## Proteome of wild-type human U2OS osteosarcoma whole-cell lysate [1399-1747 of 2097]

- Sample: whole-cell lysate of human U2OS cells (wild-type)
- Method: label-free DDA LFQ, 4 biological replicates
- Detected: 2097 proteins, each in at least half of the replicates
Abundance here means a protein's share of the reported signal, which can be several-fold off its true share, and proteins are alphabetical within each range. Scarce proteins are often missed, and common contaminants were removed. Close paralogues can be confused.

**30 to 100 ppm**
- AARS2
- AATF
- ABCB7
- ABHD11
- ABI1
- ACTR2
- ADAM10
- ADD3
- ALDH3A2
- ALG2
- ANP32E
- ANXA11
- APOBEC3B/APOBEC3A
- APOL2
- ARPC4
- ATAD1
- ATP5IF1
- BCAS2
- BYSL
- CCDC51
- CD276
- CFL2
- CHMP6
- CISD2
- CMC1
- CNN2
- COX7A2
- CPSF6
- CPSF7
- CRYAB
- CTDSPL2
- CTPS1
- CTSC
- DDX24
- DDX52
- DDX56
- DNAJA3
- DNAJC8
- DNM1L
- EARS2
- EIF2AK2
- EIF3F
- EIF4B
- EIF5B
- ELOVL1
- EMC7
- ERAL1
- ERGIC1
- ETF1
- EXOSC4
- FAM210A
- FHL2
- GART
- GNA13
- GOLGA2
- GOLT1B
- GSPT1
- GTF3C1
- HLA-B
- HTATIP2
- HTRA2
- IMP3
- IMP4
- IPO7
- KIF23
- KIF5B
- KRR1
- LEMD2
- MAGEB2
- MBNL1
- MFGE8
- MIA3
- MPC2
- MPDU1
- MRPL18
- MRPL30
- MRPL44
- MRPL53
- MRPL55
- MRPS30
- MTCH1
- MYOF
- NAPG
- NCOA5
- NDUFB5
- NDUFB7
- NDUFS8
- NFIC
- NME3
- NOP14
- NSA2
- NSFL1C
- NTM
- NUP85
- P3H4
- PEX14
- PIGS
- PKP2
- POLR1G
- PPP2CA/PPP2CB
- PRAF2
- PROCR
- PRP4K
- PRPF38A
- PSMA2
- PSMA4
- PSMD7
- PTMA
- PTPN2
- PVR
- QKI
- RAB5B
- RAB8B
- RAD23B
- RAP1A
- RBFOX2/RBFOX1
- RBM22
- RCL1
- RCN3
- RMDN1
- RRAS2
- RRP1
- RRP8
- RTN3
- SAR1A
- SDF4
- SEC24C
- SERPINE1
- SLC12A2
- SLC25A12
- SLC29A1
- SP3
- SPR
- SREK1
- STOM
- STX4
- SUN1
- TALDO1
- TEX10
- TIMM17B
- TMCO1
- TRAM1
- TUBA3C/TUBA3D/TUBA3E
- TXNRD2
- UBXN4
- UFD1
- UFL1
- USP39
- USP5
- UTP3
- VARS2
- WDR33
- WDR75
- YIPF5
- ZC3H18
- ZNF384

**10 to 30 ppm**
- AARS1
- ABHD12
- ACAT2
- ACOT13
- ACSF2
- ADGRE5
- AFDN
- AHCTF1
- AHSA1
- AKR1A1
- ALDH4A1
- ANXA7
- APP
- AQR
- ARCN1
- ARF4
- ARPC1B
- ARPC2
- ARPC3
- ASNS
- ATP2B1
- ATP6AP2
- BCAT2
- BCS1L
- BUD31
- C11orf98
- CAD
- CAND1
- CCN2
- CDC37
- CDC42SE2
- CIRBP
- CKAP5
- CLPB
- CLPTM1L
- CMSS1
- CNDP2
- COPG1
- COQ6
- CRNKL1
- CTBP2
- CYB5R1
- DCBLD2
- DCXR
- DDX46
- DHRS4
- DIDO1
- DNAJA2
- DNAJB1
- DNAJC13
- DNAJC3
- DNMT1
- DRG1
- DUT
- ECE1
- EIF2S2
- ELOVL5
- ENY2
- ERGIC3
- EXOSC3
- EXOSC5
- EXOSC7
- EXOSC8
- FABP5
- FAHD2A/FAHD2B
- FAM91A1
- FAM98B
- FKBP9
- GCN1
- GET3
- GFM1
- GGCX
- GHITM
- GORASP2
- GOSR1
- GPAA1
- GSTZ1
- GTF3C2
- GXYLT1
- HARS2
- HIGD2A
- HSDL1
- HSPA13
- IL18
- IPO9
- ISOC2
- KPNA3
- KPNA4
- KPNA6
- KRI1
- LARP1
- LCLAT1
- LLPH
- LPCAT1
- LSM2
- MFN2
- MMUT
- MRPL12
- MRPL21
- MRPL22
- MRPL32
- MRPL33
- MRPL41
- MRPL54
- MRPS31
- MRPS5
- MTPAP
- MTX2
- MYADM
- NARS2
- NCEH1
- NCKAP1
- NDUFB3
- NDUFC2
- NF2
- NFS1
- NPLOC4
- NSD2
- NUP188
- NUP43
- NUP54
- OSBPL8
- PBRM1
- PBXIP1
- PEBP1
- PICALM
- PIGK
- PIGT
- PLBD2
- POLR1C
- POLR1E
- POLR2E
- PPP1R9B
- PRCP
- PSMA3
- PSMB3
- PSMD12
- PSMD13
- PSMD3
- RAB5A
- RALB
- RAMAC
- RBM12B
- RCC1L
- RDX
- RHOC
- RIF1
- RING1
- ROMO1
- RPA1
- RTRAF
- S100A13
- SDCBP
- SEC31A
- SF3B4
- SIN3A
- SLC25A22
- SLC25A4
- SLC27A4
- SLC30A1
- SLC35A4
- SMC2
- SMPD4
- SPTLC2
- SRFBP1
- SRP68
- STXBP3
- SUPT5H
- TARS1
- TENM3
- TERF2IP
- TFG
- THOC2
- THOC6
- TMEM126A
- TOR1AIP2
- TPT1
- TUBB3
- TUBB4A
- TXN2
- TXNRD1
- UBAP2L
- UBE2D3/UBE2D2
- UTP20
- UTP6
- VAMP7
- VTI1B
- XAB2
- XPC
- YIF1B
- YME1L1
- ZCCHC8
- ZNF22